atp5f1d (ATP synthase F(1) complex subunit delta, mitochondrial), Danio rerio

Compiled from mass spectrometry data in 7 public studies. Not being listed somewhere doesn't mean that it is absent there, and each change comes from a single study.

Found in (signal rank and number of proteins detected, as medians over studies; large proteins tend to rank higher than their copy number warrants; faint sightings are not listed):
liver — rank 540 of 5200 (1 study)
heart atrium — rank 220 of 830 (1 study)
PAC2 cells — rank 710 of 6400 (1 study)
larva — rank 890 of 6000 (1 study)
tectum and habenula — rank 320 of 720 (1 study)
eye — rank 340 of 560 (1 study)
sperm — rank 1300 of 4700 (1 study)